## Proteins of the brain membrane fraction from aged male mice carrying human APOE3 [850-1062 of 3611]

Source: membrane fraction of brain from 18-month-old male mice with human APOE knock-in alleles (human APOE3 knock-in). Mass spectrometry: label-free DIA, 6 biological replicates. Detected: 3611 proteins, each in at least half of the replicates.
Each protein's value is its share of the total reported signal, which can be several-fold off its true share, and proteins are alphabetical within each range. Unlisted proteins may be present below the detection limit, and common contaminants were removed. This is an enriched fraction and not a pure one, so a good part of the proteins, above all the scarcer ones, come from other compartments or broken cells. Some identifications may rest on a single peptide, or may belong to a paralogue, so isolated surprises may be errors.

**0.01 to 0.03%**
Symbol	Annotated in
Abcb8	mitochondrion
Abcd3	peroxisome
Abhd12	endoplasmic reticulum and mitochondrion
Abi1	cytoplasm and nucleus
Acad9	mitochondrion
Acadl	mitochondrion
Acot13	cytoplasm and cytosol
Acot9	mitochondrion
Actn2	cytoplasm and myofibril
Agrn	synapse and cell membrane
Aldh18a1	mitochondrion
Aldh1l1	cytoplasm and cytosol
Anp32a	nucleus and cytoplasm
Ap3b2	cytoplasmic vesicle and clathrin-coated vesicle membrane
Apmap	membrane
Arfgap1	cytoplasm and Golgi
Arfgef2	cytoplasm and membrane
Arl8a	late endosome membrane and lysosome
Asrgl1	cytoplasm
Atad1	mitochondrion and peroxisome
Atp2a1	endoplasmic reticulum and sarcoplasmic reticulum membrane
Atp5f1d	mitochondrion
Btbd17	secreted
Ca14	membrane
Calb2	synapse and cell projection
Ccny	cell membrane
Cct7	cytoplasm
Cenpv	chromosome and centromere
Cep170b	cytoplasm and cytoskeleton
Chchd6	mitochondrion
Clasp2	cytoplasm and cytoskeleton
Cmtm5	membrane
Col4a2	secreted and extracellular space
Coro1b	cytoplasm and cytoskeleton
Ctsd	lysosome and melanosome
Ctsr	lysosome
Dctn1	cytoplasm and cytoskeleton
Ddost	endoplasmic reticulum
Ddx17	nucleus and nucleolus
Ddx3x	cell membrane and nucleus
Decr1	mitochondrion
Dlg3	
Dnaja2	membrane
Dnajc11	mitochondrion
Dst	cytoplasm and cytoskeleton
Dync1li1	cytoplasm and chromosome
Echs1	mitochondrion
Eef1b	
Eef2	cytoplasm and nucleus
Efr3b	cell membrane and cytoplasm
Eif4a3	nucleus and cytoplasm
Eif5a	cytoplasm and nucleus
Enpp6	cell membrane
Eps15l1	cell membrane and nucleus
Erlin2	endoplasmic reticulum
Ermn	cytoplasm and cytoskeleton
Erp29	endoplasmic reticulum and melanosome
Etfdh	mitochondrion
Fabp3	cytoplasm
Fasn	cytoplasm and melanosome
Fau	nucleus and cytoplasm
Fech	mitochondrion
Flii	nucleus and cytoplasm
Gabbr2	cell membrane and postsynaptic cell membrane
Gabrb2	postsynaptic cell membrane and cell membrane
Gas7	cytoplasm
Gnai3	cytoplasm and cell membrane
Gnal	cell membrane
Gnb5	membrane
Gpc1	cell membrane and endosome
Gpd1	cytoplasm
Gphn	postsynaptic cell membrane and cell membrane
Gpr37	cell projection and dendrite
Gria3	cell membrane and postsynaptic cell membrane
Gstm5	cytoplasm
Hacd3	endoplasmic reticulum
Hadh	mitochondrion and nucleus
Hkdc1	cytoplasm and mitochondrion
Hmox2	microsome membrane and endoplasmic reticulum
Hnrnpab	nucleus and cytoplasm
Hnrnpdl	nucleus and cytoplasm
Homer3	cytoplasm and postsynaptic density
Hsd17b4	peroxisome
Hspa1a	cytoplasm and nucleus
Hsph1	cytoplasm and nucleus
Ilf2	nucleus and nucleolus
Itpka	cytoplasm and cytoskeleton
Jup	cell junction and adherens junction
Kcnc3	cell membrane and presynaptic cell membrane
Kcnj10	membrane and basolateral cell membrane
Kcnq2	cell membrane
Kctd16	presynaptic cell membrane and postsynaptic cell membrane
Kgd4	mitochondrion
Khsrp	nucleus and cytoplasm
Kif5c	cytoplasm and cytoskeleton
Kpnb1	cytoplasm and nucleus
Lactb	mitochondrion
Lap3	cytoplasm
Lingo1	cell membrane
Lrrc59	microsome membrane and endoplasmic reticulum
Lrrc7	cytoplasm and postsynaptic density
Ly6h	cell membrane
Macf1	cytoplasm and cytoskeleton
Mff	mitochondrion and peroxisome
Mlf2	cytoplasm and nucleus
Mmut	mitochondrion and cytoplasm
Mpc2	mitochondrion
mt-Nd3	mitochondrion
Mtfp1	mitochondrion
Mthfd1l	mitochondrion
Mtx1	mitochondrion
Mvp	cytoplasm and nucleus
Nap1l1	nucleus and cytoplasm
Nceh1	cell membrane and microsome
Ndufs5	mitochondrion
Nebl	cytoplasm
Nomo1	endoplasmic reticulum
Numa1	nucleus and nucleoplasm
Ociad1	endosome
Olfm1	secreted and synapse
Opa3	mitochondrion
Oxr1	mitochondrion and nucleus
P4hb	endoplasmic reticulum and melanosome
Pabpc1	cytoplasm and stress granule
Pak1	cytoplasm and cell junction
Pakap	apical cell membrane
Pccb	mitochondrion
Pdcd6ip	cytoplasm and cytosol
Pdha2	mitochondrion
Pdxk	cytoplasm and cytosol
Pdxp	cytoplasm and cytosol
Pex5l	cytoplasm and membrane
Pitpnc1	cytoplasm and nucleus
Pld3	endoplasmic reticulum and lysosome
Plppr4	postsynaptic density membrane
Plxna4	cell membrane
Por	endoplasmic reticulum
Ppfia3	cytoplasm and cytoplasmic vesicle
Ppp1r7	nucleus
Ppp3cc	mitochondrion
Ppt1	lysosome and secreted
Prkaca	cytoplasm and cell membrane
Prkar2a	cytoplasm and cell membrane
Psat1	
Psma7	cytoplasm and nucleus
Psmc4	cytoplasm and nucleus
Ptpra	cell membrane and cell junction
Rab1b	cytoplasm and membrane
Rab5c	cell membrane and early endosome membrane
Rab8b	cell membrane and cytoplasmic vesicle
Rac3	cytoplasm and endomembrane system
Ran	nucleus and cytoplasm
Rap2a	midbody and cell projection
Reep2	membrane
Rhot1	mitochondrion
Rmdn3	mitochondrion and cytoplasm
Rogdi	nucleus and presynapse
Rpl10a	cytoplasm
Rpl11	nucleus and nucleolus
Rpl26	cytoplasm
Rpl31	cytoplasm
Rpl32	cytoplasm
Rpl38	cytoplasm
Rplp0	nucleus and cytoplasm
Rpn2	endoplasmic reticulum
Rps2	cytoplasm and nucleus
Rps28	cytoplasm and cytosol
Rps3	cytoplasm and nucleus
Rps9	cytoplasm and nucleus
S100a13	cytoplasm and secreted
S100b	cytoplasm and nucleus
Sars1	cytoplasm and nucleus
Sbf1	cytoplasm and perinuclear region
Scn2a	cell membrane
Scrn1	cytoplasm
Sdhc	mitochondrion
Septin10	cytoplasm and cytoskeleton
Septin2	cytoplasm and cytoskeleton
Sh3bgrl2	nucleus
Shank1	cytoplasm and synapse
Shank2	apical cell membrane and cytoplasm
Shank3	cytoplasm and synapse
Slc1a6	cell membrane
Slc25a18	mitochondrion
Slc4a8	cell membrane and apical cell membrane
Slc6a9	cell membrane
Slc7a5	apical cell membrane and cell membrane
Snrnp70	nucleus and nucleoplasm
Snrpd1	cytoplasm and cytosol
Snrpd2	cytoplasm and cytosol
Sptb	cytoplasm and cytoskeleton
St13	cytoplasm
Stoml2	cell membrane and mitochondrion
Syn3	cytoplasmic vesicle and secretory vesicle
Syt12	cytoplasmic vesicle and secretory vesicle
Timm50	mitochondrion
Tjp2	cell junction and adherens junction
Tmem126a	mitochondrion
Tmem30a	membrane and cell membrane
Tmx4	nucleus and endoplasmic reticulum
Tom1l2	
Tomm40	mitochondrion
Tpd52l2	
Tspan2	membrane
Ttc7b	cytoplasm and cytosol
Twf1	cytoplasm and cytoskeleton
Ube2v2	
Vcan	secreted and extracellular space
Vps4a	late endosome membrane and midbody
Wasf1	cytoplasm and cytoskeleton
Wdr7	
Wfs1	endoplasmic reticulum and cytoplasmic vesicle
Zfr	nucleus and cytoplasm